== Proteins co-purifying with Myc-tagged KMP11 from procyclic Trypanosoma brucei ==

KMP11 is a small, abundant protein found only in kinetoplastids. In procyclic (insect-stage) Trypanosoma brucei it sits on several cytoskeletal structures, including the flagellum attachment zone, the paraflagellar rod and the tripartite attachment complex, which links the mitochondrial genome to the basal body; the study shows that the basal-body localization reported earlier is in fact this complex, not the basal body itself. A Myc-tagged copy was expressed from a tetracycline-inducible construct in SILAC-labelled cells. Induced and uninduced cells were mixed and lysed in digitonin, KMP11 complexes were pulled down with anti-Myc beads, and each protein's enrichment over the uninduced control was measured.

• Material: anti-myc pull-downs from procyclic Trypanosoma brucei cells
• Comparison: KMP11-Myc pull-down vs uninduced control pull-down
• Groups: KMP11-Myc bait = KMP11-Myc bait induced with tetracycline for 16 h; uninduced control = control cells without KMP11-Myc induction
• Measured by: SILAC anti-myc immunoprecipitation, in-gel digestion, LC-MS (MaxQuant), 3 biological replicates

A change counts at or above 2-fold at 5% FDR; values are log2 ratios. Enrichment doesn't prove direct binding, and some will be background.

Of 1288 proteins tested, 58 were enriched.

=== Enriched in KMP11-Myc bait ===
TB927.1.4310 (Flagellar attachment zone protein 1 conserved domain-containing protein): +3.7, 3/3 agree; Tb11.v5.0394 (hypothetical protein, conserved): +3.5, 3/3 agree; Tb927.11.8370 (hypothetical protein, conserved): +3.4, 3/3 agree; Tb927.9.13920 (kinetoplastid membrane protein KMP-11 (KMP-11)): +3.4, 3/3 agree; Tb927.2.5660 (adenylate kinase, putative (ADKA)): +3.3, 3/3 agree; TB927.1.5000 (Uncharacterized protein): +3.3, 3/3 agree; Tb927.4.2300 (hypothetical protein, conserved): +3.2, 3/3 agree; Tb927.9.4450 (hypothetical protein): +3.2, 3/3 agree; Tb927.4.4090 (hypothetical protein, conserved): +3.1, 3/3 agree; Tb927.11.14970 (hypothetical protein, conserved): +3.1, 3/3 agree; Tb927.3.5310 (paraflagellar rod protein): +3.1, 3/3 agree; Tb927.4.2220 (TPR-repeat-containing chaperone protein DNAJ, putative): +3.1, 3/3 agree; Tb927.11.3110 (hypothetical protein, conserved): +3.1, 3/3 agree; Tb927.11.14230 (hypothetical protein, conserved): +3.1, 3/3 agree; Tb927.4.2080 (C2 domain containing protein (CC2D)): +3.0, 3/3 agree; Tb927.10.830 (adenylate kinase, putative): +3.0, 3/3 agree; Tb927.6.1430 (hypothetical protein, conserved): +2.9, 3/3 agree; Tb927.11.2030 (hypothetical protein, conserved): +2.9, 3/3 agree; Tb927.10.4060 (hypothetical protein, conserved): +2.9, 3/3 agree; Tb927.10.9950 (hypothetical protein, conserved): +2.9, 3/3 agree; Tb927.11.11280 (hypothetical protein, conserved): +2.9, 3/3 agree; Tb927.11.6430 (hypothetical protein, conserved): +2.8, 3/3 agree.
Tb927.3.2490 (hypothetical protein, conserved): +2.8, 3/3 agree; Tb927.11.16670 (hypothetical protein, conserved): +2.8, 3/3 agree; Tb927.4.4670 (hypothetical protein, conserved): +2.8, 3/3 agree; Tb927.9.15470 (kinesin, putative): +2.8, 3/3 agree; Tb927.10.15400 (kinesin, putative): +2.7, 3/3 agree; Tb927.10.6480 (hypothetical protein, conserved): +2.7, 3/3 agree; Tb927.9.15260 (hypothetical protein, conserved): +2.7, 3/3 agree; Tb927.7.3710 (hypothetical protein, conserved): +2.6, 3/3 agree; Tb927.11.8180 (hypothetical protein, conserved): +2.6, 3/3 agree; Tb927.11.12530 (hypothetical protein, conserved): +2.6, 3/3 agree; Tb927.8.2860 (hypothetical protein, conserved): +2.6, 3/3 agree; Tb927.11.6540 (hypothetical protein, conserved): +2.5, 3/3 agree; FAZ1 (Flagellar attachment zone protein 1): +2.5, 3/3 agree; Tb927.9.9730 (hypothetical protein, conserved): +2.5, 3/3 agree; Tb927.8.1210 (hypothetical protein, conserved): +2.5, 3/3 agree; Tb927.11.13980 (hypothetical protein, conserved): +2.5, 3/3 agree; Tb927.9.1780 (sec1 family transport protein, putative (SLY1)): +2.4, 3/3 agree; Tb927.6.4550 (hypothetical protein, conserved): +2.4, 3/3 agree; Tb927.4.640 (hypothetical protein, conserved): +2.4, 3/3 agree; Tb927.11.10740 (vacuolar sorting-associated protein-like, putative): +2.3, 3/3 agree; Tb927.9.5700 (hypothetical protein, conserved): +2.3, 3/3 agree; Tb927.7.5500 (hypothetical protein, conserved): +2.2, 2/2 agree.
Tb05.5K5.160 (Uncharacterized protein): +2.1, 3/3 agree; Tb927.4.850 (hypothetical protein, conserved): +2.1, 3/3 agree; Tb927.11.13670 (hypothetical protein, conserved): +2.1, 3/3 agree; Tb10.v4.0039 (Uncharacterized protein): +2.1, 3/3 agree; Tb927.11.2020 (hypothetical protein, conserved): +2.0, 3/3 agree; Tb927.8.4940 (hypothetical protein, conserved): +2.0, 3/3 agree; Tb927.11.3050 (hypothetical protein): +2.0, 2/2 agree; Tb927.9.10530 (hypothetical protein, conserved): +2.0, 3/3 agree; Tb927.11.3500 (hypothetical protein, conserved): +1.9, 3/3 agree; Tb927.4.2060 (hypothetical protein, conserved): +1.8, 3/3 agree; Tb927.9.7690 (hypothetical protein, conserved): +1.6, 3/3 agree; Tb927.8.4950 (kinesin, putative): +1.6, 3/3 agree; Tb927.9.5040 (cAMP-specific phosphodiesterase (PDEB1)): +1.4, 3/3 agree; Tb927.11.6270 (inositol-1,4,5-trisphosphate (IP3) 5-phosphatase, putative): +1.3, 3/3 agree.

Proteins enriched with the bait include a flagellum attachment zone protein, a paraflagellar rod protein, the C2-domain protein CC2D, two putative adenylate kinases, two kinesins and many conserved hypothetical proteins, which fits a mainly cytoskeletal and flagellar set of partners. KMP11 itself is recovered at a similar fold to its strongest partners. Most cellular KMP11 stays insoluble after digitonin lysis, so tightly bound cytoskeletal partners may be under-represented.